**Arabidopsis thaliana At5g65760 (MPA24.11)**

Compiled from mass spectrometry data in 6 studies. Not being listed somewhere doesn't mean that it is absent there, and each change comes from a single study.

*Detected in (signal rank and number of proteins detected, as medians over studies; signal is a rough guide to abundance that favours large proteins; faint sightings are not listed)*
mature pollen [no. 1600 of 3700 (1 study)]
seedling [no. 3000 of 6800 (1 study)]
seed [no. 3200 of 7800 (1 study)]

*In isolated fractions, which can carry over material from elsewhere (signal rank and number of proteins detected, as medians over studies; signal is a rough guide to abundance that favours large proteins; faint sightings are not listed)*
leaf apoplast, apoplastic fluid (Arabidopsis thaliana with Albugo laibachii) [no. 400 of 2000 (1 study)]
seed, polysomes [no. 740 of 6400 (1 study)]
leaf apoplast, apoplastic fluid [no. 400 of 1800 (1 study)]
seed, monosomes [no. 800 of 5900 (1 study)]
cell suspension culture, soluble fraction [no. 1200 of 6000 (1 study)]

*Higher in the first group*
seeds of Arabidopsis thaliana accession Cvi-0 vs seeds of Arabidopsis thaliana accession Col-0 | Cvi-0 vs Col-0, freshly harvested seeds, monosomal fraction | 7.6× (n=3)
seeds of Arabidopsis thaliana accession Cvi-0 vs seeds of Arabidopsis thaliana accession Col-0 | Cvi-0 vs Col-0, imbibed seeds, monosomal fraction | 2.7× (n=3)